Title: Homo sapiens PSMC4, 26S proteasome regulatory subunit 6B (entries 1 to 274 of 1096)

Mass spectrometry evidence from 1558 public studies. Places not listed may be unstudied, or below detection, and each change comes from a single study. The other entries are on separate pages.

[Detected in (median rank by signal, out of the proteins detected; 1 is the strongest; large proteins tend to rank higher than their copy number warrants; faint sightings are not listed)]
* Merkel cell carcinoma xenograft tumor (Homo sapiens with Mus musculus) — #140 of 11000 (1 study)
* hESC-derived organoids — #160 of 7200 (1 study)
* NIH:OVCAR-3 cells — #180 of 4900 (1 study)
* SU.86.86 cells — #240 of 7900 (1 study)
* cancer cell lines — #250 of 6900 (2 studies, 180 to 320)
* fibroblasts (Homo sapiens with human cytomegalovirus) — #250 of 6600 (1 study)
* HFFF-TERT fibroblasts (Homo sapiens with human cytomegalovirus) — #230 of 5800 (1 study)
* differentiated neural progenitor cells — #260 of 5900 (1 study)
* SKOV3-IP1 cells — #270 of 6300 (1 study)
* lymphoma cell lines — #330 of 9100 (1 study)
* stem cell-derived islets — #240 of 4700 (1 study)
* 1321N1 cells — #370 of 11000 (1 study)
* EBC-1 cells — #250 of 5000 (2 studies, 230 to 260)
* TT cells — #320 of 8100 (1 study)
* endothelial cells — #240 of 4300 (1 study)
* HEK293T cells (Homo sapiens with Severe acute respiratory syndrome coronavirus 2) — #260 of 5200 (1 study)
* IMR-90 cells — #320 of 7500 (1 study)
* MNT-1 cells — #290 of 5800 (2 studies, 74 to 510)
* brain organoids (Homo sapiens with Oropouche virus) — #280 of 5200 (1 study)
* COR-L24 cells — #360 of 8500 (1 study)
* SW480 and SW620 cells — #240 of 3700 (1 study)
* WM239A cells — #330 of 7200 (1 study)
* Hep3B2.1-7 cells — #320 of 6600 (1 study)
* urothelial tumoroids — #240 of 3800 (1 study)
* HFFF2 cells (Homo sapiens with Human betaherpesvirus 5) — #330 of 6800 (1 study)
* Panc-1 cells — #300 of 5300 (9 studies, middle half 270 to 350)
* SNU-423 cells — #340 of 6600 (1 study)
* placenta barrier model — #350 of 7000 (1 study)
* ERα-CALUX cells — #290 of 4700 (1 study)
* mammary epithelial and breast cancer cell lines — #280 of 4300 (1 study)
* SaOS-2 cells — #310 of 5400 (2 studies, 230 to 400)
* SNU-C5 cells (Homo sapiens with Escherichia coli) — #410 of 9100 (1 study)
* bronchial epithelial cells (Homo sapiens with Severe acute respiratory syndrome coronavirus 2) — #320 of 5400 (1 study)
* MFM223 and MDA-MB-231 cells — #360 of 6900 (1 study)
* HepAD38 cells — #300 of 4400 (1 study)
* H9 embryonic stem cells — #300 of 4600 (1 study)
* HFF-1 cells (Homo sapiens with Human betaherpesvirus 5) — #320 of 5100 (1 study)
* bronchial epithelial cells (Homo sapiens with Severe acute respiratory syndrome-related coronavirus) — #330 of 5400 (1 study)
* DU145 cells — #350 of 6200 (2 studies, 270 to 440)
* telencephalic organoids — #340 of 5900 (1 study)
* KYSE-270 cells — #410 of 8300 (1 study)
* cultured cancer cells — #410 of 8300 (1 study)
* endothelial colony forming cells — #420 of 8300 (1 study)
* urothelial tumor cells — #280 of 3700 (1 study)
* SCC61 cells — #260 of 3300 (1 study)
* Flp-In 293 cells — #400 of 7700 (1 study)
* iPSC-derived myoblasts — #350 of 5700 (1 study)
* MD55A3 cells — #400 of 7700 (1 study)
* cortical organoids — #320 of 4800 (5 studies, 200 to 560)
* SET-2 cells — #360 of 5900 (1 study)
* organotypic epidermis — #380 of 6700 (1 study)
* SNU-C5 cells — #420 of 8000 (1 study)
* MEL202 R625G-DEG cells — #410 of 7900 (1 study)
* MAST109 cells — #440 of 8700 (1 study)
* OECM-1 cells — #380 of 6700 (1 study)
* GAMG cells — #400 of 7000 (2 studies, 280 to 510)
* GP2d cells — #380 of 6200 (1 study)
* vertebra bone marrow — #360 of 5400 (1 study)
* AMO-1 cells — #310 of 3900 (2 studies, 280 to 340)
* HCCLM3 cells — #380 of 5800 (1 study)
* BLM cells — #440 of 7700 (1 study)
* Mast97 cells — #470 of 8700 (1 study)
* Expi293F cells — #290 of 3400 (1 study)
* Huh7 cells (Homo sapiens with Poliovirus) — #210 of 1800 (1 study)
* A673 cells — #390 of 5900 (2 studies, 360 to 410)
* cervical squamous cell carcinoma cells — #400 of 6300 (1 study)
* H4 neuroglioma cells — #300 of 3500 (1 study)
* A549 cells (Homo sapiens with Human adenovirus C serotype 5) — #380 of 5600 (1 study)
* OCI-AML5 cells — #390 of 5900 (1 study)
* A549-ACE2 cells — #380 of 5700 (3 studies, 380 to 780)
* HUVEC-CS cells — #390 of 5900 (1 study)
* Huh7 cells (Homo sapiens with SARS coronavirus) — #410 of 6500 (1 study)
* A2780 cells — #400 of 6100 (4 studies, 120 to 460)
* SK-MEL-147 cells — #460 of 8000 (1 study)
* 293T cells (Homo sapiens with Severe acute respiratory syndrome coronavirus 2) — #450 of 7600 (1 study)
* LS180 cells — #540 of 11000 (1 study)
* A549-ACE2 cells (Homo sapiens with Severe acute respiratory syndrome coronavirus 2) — #390 of 5700 (3 studies, 390 to 740)
* PANC-1 and stellate cell co-culture — #240 of 2200 (1 study)
* iPSC-derived astrocytes (Homo sapiens with JC polyomavirus) — #450 of 7600 (1 study)
* internal thoracic artery endothelial cells — #290 of 3000 (1 study)
* HCA2 fibroblasts — #230 of 2000 (1 study)
* T2 cells — #360 of 4700 (1 study)
* pericytes (Homo sapiens with Severe acute respiratory syndrome coronavirus 2) — #430 of 6500 (1 study)
* pluripotent stem cell-derived neurons — #340 of 4100 (1 study)
* imBMEP-A cells — #320 of 3500 (1 study)
* T-REx-293 cells — #450 of 7100 (2 studies, 430 to 470)
* U251 cells — #390 of 5400 (3 studies, 250 to 1300)
* SD-1 cells — #410 of 5700 (1 study)
* pelvis bone marrow — #400 of 5500 (1 study)
* DKFZ-BT40 cells — #410 of 5600 (1 study)
* induced pluripotent stem cells — #460 of 7000 (20 studies, middle half 350 to 620)
* mesenchymal stem cells — #380 of 4800 (4 studies, 240 to 900)
* hematopoietic stem cells — #320 of 3500 (1 study)
* ES-2 cells — #380 of 4800 (1 study)
* N/TERT keratinocytes — #380 of 4700 (1 study)
* bone marrow reticulocytes — #230 of 1700 (1 study)
* SK-OV-3 cells — #320 of 3400 (6 studies, 140 to 430)
* SK-MEL-28 cells — #460 of 7000 (2 studies, 410 to 520)
* KG-1a cells — #430 of 6000 (1 study)
* VCaP cells — #440 of 6300 (2 studies, 400 to 480)
* RKO cells — #410 of 5200 (9 studies, middle half 270 to 580)
* RC-K8 cells — #500 of 7800 (1 study)
* B-ALL cells — #240 of 1800 (1 study)
* MM6 cells — #430 of 5900 (1 study)
* JHOC-5 cells — #470 of 6900 (2 studies, 350 to 590)
* EA.hy926 cells — #500 of 7900 (2 studies, 340 to 660)
* A549 cells (Homo sapiens with Influenza B virus) — #410 of 5300 (1 study)
* Ewing sarcoma cells — #480 of 7300 (1 study)
* BJ-5ta cells — #450 of 6400 (1 study)
* QBI-293 cells — #470 of 7000 (1 study)
* cerebral organoids — #420 of 5400 (9 studies, middle half 400 to 530)
* SeAx cells — #330 of 3500 (1 study)
* pericytes (Homo sapiens with Human immunodeficiency virus 1 with Severe acute respiratory syndrome coronavirus 2) — #460 of 6500 (1 study)
* dermal lymphatic endothelial cells — #390 of 4600 (1 study)
* UT-7 cells — #440 of 5900 (1 study)
* reticulocytes — #190 of 1200 (1 study)
* dental pulp stem cells — #380 of 4400 (1 study)
* KG-1 cells — #440 of 6000 (1 study)
* neural stem cell spheroids — #290 of 2600 (1 study)
* IGROV1 cells — #410 of 5200 (1 study)
* iPSC-derived retinal pigment epithelium — #500 of 7600 (1 study)
* SW480 cells — #460 of 6500 (9 studies, middle half 440 to 560)
* limbal epithelial stem cells — #370 of 4100 (1 study)
* intervertebral disc — #220 of 1400 (1 study)
* iPSC-derived cardiac cells — #480 of 6800 (1 study)
* KCNR cells — #540 of 8700 (1 study)
* intestinal epithelial cell monolayers — #430 of 5500 (1 study)
* EOL-1 cells — #450 of 5900 (1 study)
* myoblasts (Homo sapiens with Zika virus) — #340 of 3300 (1 study)
* giant cell tumor of bone cells — #490 of 7000 (1 study)
* KMS-34 cells — #400 of 4700 (1 study)
* cortical neurons — #270 of 2200 (1 study)
* bone marrow mesenchymal stem cells — #370 of 4000 (3 studies, 370 to 910)
* DLD-1 cells — #360 of 3800 (9 studies, middle half 280 to 460)
* osteosarcoma cells — #500 of 7100 (1 study)
* retinal pigment epithelium — #500 of 7100 (1 study)
* HCT116 cells — #420 of 5100 (34 studies, middle half 300 to 540)
* thrombus — #290 of 2300 (1 study)
* astrocytes (Homo sapiens with Severe acute respiratory syndrome coronavirus 2) — #440 of 5600 (1 study)
* Caco-2 cells (Homo sapiens with Severe acute respiratory syndrome coronavirus 2) — #420 of 5100 (4 studies, 370 to 740)
* HEL92.1.7 cells — #460 of 5800 (1 study)
* CaOV3 cells — #420 of 5000 (1 study)
* gastric cancer cell lines — #520 of 7500 (1 study)
* kidney endothelial cells — #560 of 8500 (1 study)
* JeKo-1 cells — #450 of 5500 (1 study)
* HFFF-TERT fibroblasts (Homo sapiens with Human betaherpesvirus 5) — #500 of 7000 (2 studies, 490 to 520)
* ChiPS4 cells — #380 of 3900 (1 study)
* HEL cells — #450 of 5500 (1 study)
* iPSC-derived neural cells — #550 of 8300 (1 study)
* OCI-Ly1 cells — #540 of 7900 (1 study)
* lung endothelial cells — #560 of 8500 (1 study)
* SQ20B cells — #340 of 3200 (1 study)
* osteoblasts — #510 of 7100 (1 study)
* MRC-5 cells (Homo sapiens with Simian adenovirus Y25 with Severe acute respiratory syndrome coronavirus 2) — #470 of 5900 (1 study)
* cardiac endothelial cells — #560 of 8400 (1 study)
* brain endothelial cells — #560 of 8500 (1 study)
* TIG-3 cells — #500 of 6700 (1 study)
* Mono-Mac-6 cells — #470 of 6000 (1 study)
* SW1990 cells — #510 of 7000 (1 study)
* SH-SY5Y cells — #520 of 7100 (15 studies, middle half 490 to 620)
* induced neurons — #470 of 5900 (5 studies, 270 to 2700)
* RPE1 cells — #340 of 3000 (5 studies, 260 to 620)
* C-28/I2 cells — #380 of 3800 (1 study)
* Caco-2 cells — #420 of 4500 (7 studies, 360 to 880)
* Huh7 cells (Homo sapiens with Zika virus) — #260 of 1800 (1 study)
* RS4;11 cells — #480 of 5800 (1 study)
* bone marrow stromal stem cells — #380 of 3700 (1 study)
* brainstem organoids — #340 of 3000 (1 study)
* RD cells (Homo sapiens with Enterovirus A71) — #320 of 2600 (1 study)
* pancreatic duct-like organoids — #450 of 5200 (2 studies)
* pericytes — #510 of 6500 (1 study)
* U1 cells (Homo sapiens with Human immunodeficiency virus 1) — #510 of 6400 (1 study)
* OKF6/TERT1 cells — #410 of 4100 (1 study)
* U-87 MG cells — #450 of 5200 (4 studies, 310 to 590)
* CD34+ hematopoietic stem/progenitor cells — #530 of 7000 (1 study)
* TEX cells — #520 of 6800 (1 study)
* tumor pericytes — #480 of 5600 (1 study)
* kidney tubular epithelial cells — #610 of 9200 (1 study)
* ACH-3P cells — #320 of 2600 (1 study)
* SK-HEP-1 cells — #390 of 3600 (1 study)
* OPM-2 cells — #580 of 8100 (1 study)
* SK-N-BE(2) cells (Homo sapiens with Human alphaherpesvirus 3) — #480 of 5600 (1 study)
* OVCAR-3 cells — #550 of 7300 (3 studies, 380 to 860)
* midbrain organoids — #420 of 4400 (2 studies, 280 to 570)
* A549 cells (Homo sapiens with Simian adenovirus Y25 with Severe acute respiratory syndrome coronavirus 2) — #510 of 6400 (1 study)
* NCI-H838 cells — #360 of 3100 (1 study)
* blood outgrowth endothelial cells — #590 of 8300 (1 study)
* liver endothelial cells — #590 of 8400 (1 study)
* astrocytes (Homo sapiens with Human immunodeficiency virus 1 with Severe acute respiratory syndrome coronavirus 2) — #480 of 5600 (1 study)
* WPMY-1 cells — #360 of 3100 (1 study)
* skin organoid epidermis — #550 of 7100 (1 study)
* 293T cells — #480 of 5400 (2 studies, 450 to 510)
* LN-229 cells — #350 of 2900 (1 study)
* medulloblastoma — #570 of 7700 (2 studies, 540 to 610)
* Huh7 cells (Homo sapiens with MERS coronavirus) — #540 of 6900 (1 study)
* HUVEC — #510 of 6000 (7 studies, 300 to 650)
* aortic endothelial cells — #510 of 6100 (2 studies, 480 to 550)
* brain microvascular endothelial cells — #460 of 4900 (5 studies, 400 to 1100)
* UPMM2 cells — #360 of 3000 (1 study)
* BxPC-3 cells — #380 of 3300 (3 studies, 380 to 650)
* lentoid bodies — #610 of 8700 (1 study)
* lung microvascular endothelial cells — #450 of 4600 (1 study)
* NT2 cells — #520 of 6100 (2 studies, 470 to 560)
* SK-MEL-239 cells — #450 of 4700 (1 study)
* stem cell-derived cerebral organoids — #490 of 5600 (1 study)
* U2OS cells — #460 of 4800 (20 studies, middle half 330 to 680)
* HCC38 cells — #210 of 960 (1 study)
* HFF-1 cells (Homo sapiens with Monkeypox virus) — #370 of 3000 (1 study)
* DAOY cells — #510 of 5900 (2 studies, 330 to 700)
* Ramos cells — #450 of 4500 (5 studies, 350 to 670)
* NT2-D1 cells — #460 of 4800 (1 study)
* ARPE-19 cells — #540 of 6600 (2 studies, 520 to 570)
* fibroblasts (Homo sapiens with Human betaherpesvirus 5) — #550 of 6900 (1 study)
* JJN-3 cells — #620 of 8400 (1 study)
* PC-3 cells — #510 of 5800 (10 studies, middle half 450 to 580)
* SIG-M5 cells — #510 of 5800 (1 study)
* LUHMES cells — #460 of 4700 (2 studies, 320 to 610)
* LNCaP-abl cells — #290 of 1900 (1 study)
* meibomian gland carcinoma cells — #410 of 3800 (1 study)
* LS174T cells — #470 of 4700 (2 studies, 350 to 580)
* right atrium — #490 of 5200 (2 studies)
* LX-2 cells — #580 of 7300 (2 studies, 370 to 790)
* U937 cells — #500 of 5400 (6 studies, 440 to 790)
* coronary artery endothelial cells — #430 of 3900 (4 studies, 200 to 690)
* SKM-1 cells — #530 of 6000 (1 study)
* SK-N-SH cells — #390 of 3300 (1 study)
* left atrium — #500 of 5300 (1 study)
* UM-UC-3 cells — #440 of 4100 (2 studies, 420 to 460)
* SW1463 cells — #640 of 8600 (1 study)
* SK-N-BE(2) cells — #560 of 6600 (2 studies, 490 to 620)
* SW48 cells — #400 of 3400 (1 study)
* naive pluripotent stem cells — #450 of 4300 (1 study)
* medulloblastoma tumor — #620 of 8300 (1 study)
* A549 cells — #540 of 6200 (33 studies, middle half 410 to 640)
* NCI-H1568 cells — #580 of 7200 (1 study)
* CHLA-266 cells — #360 of 2700 (1 study)
* MDA-MB-468 cells — #520 of 5600 (5 studies, 490 to 960)
* HEK293 cells — #510 of 5500 (52 studies, middle half 430 to 660)
* HEK293T cells — #490 of 5100 (48 studies, middle half 350 to 730)
* hepatic progenitor cells — #400 of 3400 (1 study)
* epidermis of skin equivalent — #420 of 3700 (1 study)
* Huh7 cells — #560 of 6500 (14 studies, middle half 490 to 750)
* LP-1 cells — #630 of 8100 (1 study)
* HFFF2 cells — #570 of 6700 (1 study)
* OV81.2 cells — #590 of 7200 (1 study)
* K562 cells — #540 of 5900 (24 studies, middle half 340 to 730)
* 2102Ep cells — #400 of 3200 (1 study)
* A375R cells — #530 of 5600 (1 study)
* UPMM3 cells — #400 of 3200 (1 study)
* HAP1 cells — #590 of 7000 (12 studies, middle half 420 to 760)
* SNU-475 cells — #230 of 1000 (1 study)
* H226 cells — #400 of 3100 (1 study)
* embryo — #240 of 1200 (1 study)
* SK-N-SH cells (Homo sapiens with West Nile virus) — #400 of 3200 (1 study)
* trophectoderm-like cells — #660 of 8600 (1 study)
* activated CD4+ T cells — #420 of 3400 (1 study)
* Huh1 cells — #550 of 5900 (2 studies, 530 to 570)
* NCI-H1650 cells — #410 of 3300 (1 study)
* A549 cells (Homo sapiens with Severe acute respiratory syndrome coronavirus 2) — #460 of 4100 (4 studies, 410 to 890)
* NCI-H23 cells — #530 of 5400 (2 studies, 380 to 670)
* skull bone marrow — #470 of 4300 (1 study)
* ovarian clear cell carcinoma cells — #560 of 6100 (1 study)
* A375 cells — #540 of 5600 (16 studies, middle half 430 to 650)
* skeletal muscle myotubes — #420 of 3400 (2 studies, 260 to 580)
* HT-1080 cells — #510 of 5000 (5 studies, 360 to 680)
* KBM-7 cells — #630 of 7500 (1 study)
* neural progenitor cells — #550 of 5700 (5 studies, 260 to 810)
* SK-N-SH cells (Homo sapiens with Japanese encephalitis virus) — #410 of 3200 (1 study)
* MOLT-4 cells — #540 of 5600 (2 studies, 360 to 720)
* SUM159PT cells — #540 of 5600 (6 studies, 450 to 1100)
* Ewing sarcoma xenograft tumors (Homo sapiens with Mus musculus) — #540 of 5600 (1 study)
* cancer-associated fibroblasts — #600 of 6700 (2 studies, 330 to 870)
* HEK293 Flp-In cells — #670 of 8400 (1 study)
* Calu-3 cells — #640 of 7400 (2 studies, 620 to 650)